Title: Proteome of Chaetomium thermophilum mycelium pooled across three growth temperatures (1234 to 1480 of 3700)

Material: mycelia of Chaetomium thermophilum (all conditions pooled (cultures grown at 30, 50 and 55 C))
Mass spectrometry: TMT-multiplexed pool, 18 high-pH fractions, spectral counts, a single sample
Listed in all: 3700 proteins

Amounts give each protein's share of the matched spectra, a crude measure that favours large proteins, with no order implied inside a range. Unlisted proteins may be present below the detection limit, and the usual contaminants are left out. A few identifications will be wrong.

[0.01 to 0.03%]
symbol,name
ADI1,Acireductone dioxygenase
AIM41,Altered inheritance of mitochondria protein 41
BNA1,"3-hydroxyanthranilate 3,4-dioxygenase"
CTHT_0000100,Proteasome subunit beta
CTHT_0000620,Large ribosomal subunit protein bL28m
CTHT_0000870,Uncharacterized protein
CTHT_0001500,aldehyde dehydrogenase (NAD(+))
CTHT_0001750,Ubiquitin-activating enzyme-like protein
CTHT_0001790,Amino acid permease/ SLC12A domain-containing protein
CTHT_0001850,ATP dependent RNA helicase (Dob1)-like protein
CTHT_0001860,very-long-chain enoyl-CoA reductase
CTHT_0002100,Ribosomal protein L15
CTHT_0002530,Large ribosomal subunit protein uL3m
CTHT_0002630,Cytochrome c oxidase subunit
CTHT_0003270,"TRAM, LAG1 and CLN8 domain-containing protein"
CTHT_0003730,Proteasome subunit beta
CTHT_0003820,Uncharacterized protein
CTHT_0003900,von Willebrand domain-containing protein
CTHT_0004040,Serine-threonine kinase receptor-associated protein
CTHT_0004450,UNC-45/Cro1/She4 central domain-containing protein
CTHT_0004820,Brix domain-containing protein
CTHT_0004950,CNH domain-containing protein
CTHT_0005520,AP-2 complex subunit alpha
CTHT_0005620,Putative RNA annealing protein
CTHT_0005940,Type 2C protein phosphatase-like protein
CTHT_0006190,Putative ubiquitin fusion degradation protein
CTHT_0006280,PSP proline-rich domain-containing protein
CTHT_0006530,V-type proton ATPase subunit
CTHT_0006880,Orotidine 5'-phosphate decarboxylase
CTHT_0007060,Endodeoxyribonuclease-like protein
CTHT_0007310,non-specific serine/threonine protein kinase
CTHT_0007410,serine--tRNA ligase
CTHT_0007560,Striatin N-terminal domain-containing protein
CTHT_0007650,Uncharacterized protein
CTHT_0008210,Phenylacetyl-CoA ligase-like protein
CTHT_0008380,CAP-Gly domain-containing protein
CTHT_0008470,Uncharacterized protein
CTHT_0008640,Ribosomal protein/NADH dehydrogenase domain-containing protein
CTHT_0008730,DENN domain-containing protein
CTHT_0008910,Pre-mRNA-splicing factor PRP46
CTHT_0009140,NADH-ubiquinone oxidoreductase-like protein
CTHT_0009500,Small conjugating protein ligase-like protein
CTHT_0009530,"Sterol-4-alpha-carboxylate 3-dehydrogenase ERG26, decarboxylating"
CTHT_0009720,Acylphosphatase-like domain-containing protein
CTHT_0009960,DUF3824 domain-containing protein
CTHT_0010300,Non-histone chromosomal protein 6
CTHT_0011300,Endoplasmic reticulum junction formation protein lunapark
CTHT_0011550,Putative pre-mRNA splicing factor
CTHT_0011570,Mitochondrial carrier protein rim2-like protein
CTHT_0011910,Autophagy-related protein 3
CTHT_0012090,"SANT SWI3, ADA2, N-coR and TFIIIB'' DNA-binding domain-containing protein"
CTHT_0012220,phosphoserine phosphatase
CTHT_0012620,Chitin biosynthesis protein
CTHT_0013050,GTPase rac-like protein
CTHT_0013540,Uncharacterized protein
CTHT_0013820,Protein-serine/threonine kinase
CTHT_0013980,DUF8032 domain-containing protein
CTHT_0014210,Cytochrome c oxidase-like protein
CTHT_0014270,"D-arabinono-1,4-lactone oxidase"
CTHT_0014320,NADH dehydrogenase-like protein
CTHT_0014430,Thioredoxin-like protein
CTHT_0014760,Uncharacterized protein
CTHT_0014840,Short chain dehydrogenase-like protein
CTHT_0014850,Long-chain fatty-acid-CoA ligase-like protein
CTHT_0015340,40S ribosomal protein S25
CTHT_0015710,Actin interacting protein 3 C-terminal domain-containing protein
CTHT_0016250,Mitochondrial protein
CTHT_0016270,Carrier protein (Ymc1)-like protein
CTHT_0016300,Uncharacterized protein
CTHT_0016610,DNA mismatch repair protein msh2-like protein
CTHT_0016940,Putative NGG1 interacting factor
CTHT_0017340,Uncharacterized protein
CTHT_0017380,Vacuolar protein sorting-associated protein 74
CTHT_0017520,Redoxin domain-containing protein
CTHT_0017790,Carbonic anhydrase
CTHT_0017830,Uncharacterized protein
CTHT_0018130,Protein PBDC1 homolog
CTHT_0018290,Methyltransferase-like protein
CTHT_0018520,vesicle-fusing ATPase
CTHT_0018830,40S ribosomal protein S26
CTHT_0019290,Uncharacterized protein
CTHT_0019650,Carboxylic ester hydrolase
CTHT_0020790,tRNA (adenine(58)-N(1))-methyltransferase non-catalytic subunit TRM6
CTHT_0020800,"Mannan endo-1,6-alpha-mannosidase"
CTHT_0021150,Modin
CTHT_0021560,Twinfilin
CTHT_0021760,Peptidyl-prolyl cis-trans isomerase
CTHT_0021790,Putative mitochondrial succinate-fumarate transporter protein
CTHT_0022450,Uncharacterized protein
CTHT_0022520,Core Histone H2A/H2B/H3 domain-containing protein
CTHT_0022860,mitogen-activated protein kinase
CTHT_0023060,Eukaryotic peptide chain release factor subunit 1-like protein
CTHT_0023300,Putative vacuolar protein sorting-associated protein
CTHT_0023770,Putative actin-related protein
CTHT_0024170,"ATP synthase subunit delta, mitochondrial"
CTHT_0024540,Eukaryotic translation initiation factor 5-like protein
CTHT_0024590,1-(5-phosphoribosyl)-5-[(5-phosphoribosylamino)methylideneamino] imidazole-4-carboxamide isomerase
CTHT_0025430,C2H2-type domain-containing protein
CTHT_0026110,60S ribosomal protein L43-like protein
CTHT_0026150,von willebrand factor (VWF) type A domain-containing protein
CTHT_0026260,Synaptobrevin homolog YKT6
CTHT_0026710,uracil phosphoribosyltransferase
CTHT_0026760,Probable vacuolar protein sorting-associated protein 16 homolog
CTHT_0026870,Uncharacterized protein
CTHT_0027080,LAA1-like C-terminal TPR repeats domain-containing protein
CTHT_0027430,RNA-binding protein VTS1
CTHT_0027610,RNA splicing factor PRP9-like protein
CTHT_0027760,Ankyrin-repeat containing protein
CTHT_0028140,DUF2264 domain-containing protein
CTHT_0028160,Serine/threonine-protein phosphatase
CTHT_0028470,Putative asparagine-rich protein
CTHT_0028490,Histone-binding protein RBBP4-like N-terminal domain-containing protein
CTHT_0028600,Dtdp-4-dehydrorhamnose reductase-like protein
CTHT_0028610,"6-phosphofructo-2-kinase/fructose-2, 6-bisphosphatase-like protein"
CTHT_0028730,Uncharacterized protein
CTHT_0029170,Putative UPF0673 membrane protein
CTHT_0029310,Putative acetoacetyl-CoA protein
CTHT_0029500,Acyl-CoA desaturase
CTHT_0029760,sterol 22-desaturase
CTHT_0030080,Inhibitor I9 domain-containing protein
CTHT_0030420,Methyltransferase domain-containing protein
CTHT_0030920,Macro domain-containing protein
CTHT_0031690,Zn(2)-C6 fungal-type domain-containing protein
CTHT_0031770,Uncharacterized protein
CTHT_0031800,Carboxylic ester hydrolase
CTHT_0032880,Ubiquitin carboxyl-terminal hydrolase
CTHT_0033000,Structural maintenance of chromosomes protein
CTHT_0033650,Exocyst complex component SEC5
CTHT_0034080,Fumarylacetoacetase-like C-terminal domain-containing protein
CTHT_0034090,Exocyst complex protein EXO70
CTHT_0034180,"NADPH:adrenodoxin oxidoreductase, mitochondrial"
CTHT_0034550,Uncharacterized protein
CTHT_0034580,MoaB/Mog domain-containing protein
CTHT_0034790,Ribosomal protein
CTHT_0034950,PHD-type domain-containing protein
CTHT_0035080,Uncharacterized protein
CTHT_0035800,Uncharacterized protein
CTHT_0036870,Putative rho guanyl-nucleotide exchange factor
CTHT_0037180,glutaminase
CTHT_0038400,Putative FAD binding protein
CTHT_0038800,Bromo domain-containing protein
CTHT_0039390,Putative GTP-binding protein
CTHT_0039900,Putative cytoplasm protein
CTHT_0040620,3-methyl-2-oxobutanoate hydroxymethyltransferase
CTHT_0041120,Pyrroloquinoline quinone-dependent pyranose dehydrogenase beta-propeller domain-containing protein
CTHT_0041730,Ubiquitin conjugating enzyme-like protein
CTHT_0042130,"Endo-1,4-beta-xylanase"
CTHT_0042250,glycerol kinase
CTHT_0042800,DUF7918 domain-containing protein
CTHT_0042840,Methyltransferase-like protein
CTHT_0043120,"Exo-beta-1,3-glucanase-like protein"
CTHT_0044300,Vacuolar protein sorting-associated protein 27
CTHT_0044620,Mitochondrial import inner membrane translocase subunit TIM16
CTHT_0044900,Xanthine phosphoribosyltransferase-like protein
CTHT_0045090,[acyl-carrier-protein] S-malonyltransferase
CTHT_0045500,Cellulase
CTHT_0045960,choline-phosphate cytidylyltransferase
CTHT_0046170,General negative regulator of transcription subunit
CTHT_0046400,Glucosidase 2 subunit beta
CTHT_0047130,Uncharacterized protein
CTHT_0047210,CCHC-type domain-containing protein
CTHT_0047260,LisH domain-containing protein
CTHT_0047410,Ubiquitin carboxyl-terminal hydrolase
CTHT_0048200,Histone H2A
CTHT_0048310,Tetratricopeptide repeat and J domain-containing co-chaperone DNJ1
CTHT_0049020,Chitin synthase-like protein
CTHT_0049470,Metallo-beta-lactamase domain-containing protein
CTHT_0049840,Calcium-transporting ATPase
CTHT_0050320,Ribonuclease III-like protein
CTHT_0051200,non-specific serine/threonine protein kinase
CTHT_0051490,Uncharacterized protein
CTHT_0051550,Uncharacterized protein
CTHT_0051640,Ras-like protein
CTHT_0051770,Amidohydrolase-related domain-containing protein
CTHT_0052070,Putative heme binding protein
CTHT_0052210,Uncharacterized protein
CTHT_0052510,Uncharacterized protein
CTHT_0052550,Putative lipid transfer protein
CTHT_0052830,Putative sequence-specific DNA binding protein
CTHT_0053080,MICOS complex subunit
CTHT_0053400,Glycosyltransferase family 28 N-terminal domain-containing protein
CTHT_0053570,Uncharacterized protein
CTHT_0054140,Pre-mRNA-processing factor 39
CTHT_0054190,Proteasome subunit beta
CTHT_0054350,Uridylate kinase
CTHT_0054980,Clavaminate synthase-like protein
CTHT_0055160,Uncharacterized protein
CTHT_0055190,Putative cytoplasm protein
CTHT_0055420,SET domain-containing protein
CTHT_0055600,protein disulfide-isomerase
CTHT_0056870,Uncharacterized protein
CTHT_0056990,Putative dynein intermediate chain protein
CTHT_0057230,Peroxisomal ATPase PEX1
CTHT_0058520,Cyclin-dependent kinases regulatory subunit
CTHT_0058560,Protein CFT1
CTHT_0059670,LEM-like domain-containing protein
CTHT_0059780,Proteasome subunit beta
CTHT_0059850,DUF3500 domain-containing protein
CTHT_0060120,Uncharacterized protein
CTHT_0060200,Uncharacterized protein
CTHT_0060490,Putative vesicle transport V-snare protein
CTHT_0060560,Urease
CTHT_0060580,threonine--tRNA ligase
CTHT_0061090,cystathionine gamma-lyase
CTHT_0062290,Methyltransferase type 11 domain-containing protein
CTHT_0062300,Uncharacterized protein
CTHT_0062400,Peptide transporter-like protein
CTHT_0062850,Zinc-binding domain-containing protein
CTHT_0062890,t-SNARE coiled-coil homology domain-containing protein
CTHT_0063150,Uncharacterized protein
CTHT_0063280,Mediator of RNA polymerase II transcription subunit 1
CTHT_0063570,Putative cell wall protein
CTHT_0063730,Uncharacterized protein
CTHT_0064430,Pyrroloquinoline quinone-dependent pyranose dehydrogenase beta-propeller domain-containing protein
CTHT_0064750,ADP-ribosylhydrolase ARH3
CTHT_0065020,NADH dehydrogenase [ubiquinone] iron-sulfur protein 5
CTHT_0065530,U3 small nucleolar RNA-associated protein 13 C-terminal domain-containing protein
CTHT_0065570,Methylenetetrahydrofolate reductase-like protein
CTHT_0066010,guanosine-diphosphatase
CTHT_0067700,ABC1 atypical kinase-like domain-containing protein
CTHT_0067800,CID domain-containing protein
CTHT_0067810,Clathrin light chain
CTHT_0068250,Peptide hydrolase
CTHT_0068280,Transcription initiation factor TFIID subunit-like protein
CTHT_0068390,ATP-dependent Clp protease proteolytic subunit
CTHT_0068510,Methyltransferase domain-containing protein
CTHT_0068860,Glutaredoxin domain-containing protein
CTHT_0069060,Phosphoribosylglycinamide formyltransferase
CTHT_0069260,ATPase-like protein
CTHT_0070090,40S ribosomal protein S22-like protein
CTHT_0070670,Protein kinase domain-containing protein
CTHT_0070910,Putative GTPase-activating protein
CTHT_0071410,FAR1 domain-containing protein
CTHT_0072030,5'-nucleotidase-like protein
CTHT_0073130,Putative thioredoxin protein
CTHT_0073170,Uncharacterized protein
CTHT_0073580,Mitochondrial import inner membrane translocase subunit
CTHT_0074470,Maintenance of telomere capping protein 1
CTHT_0074640,Proline dehydrogenase
cyn1,Cyanate hydratase
HCR1,Eukaryotic translation initiation factor 3 subunit J
MET3,Sulfate adenylyltransferase
NUP37,Nucleoporin NUP37
NUP56,Nucleoporin NUP56
NUP57,Nucleoporin NUP57
TRM5,tRNA (guanine(37)-N1)-methyltransferase
UTR4,Enolase-phosphatase E1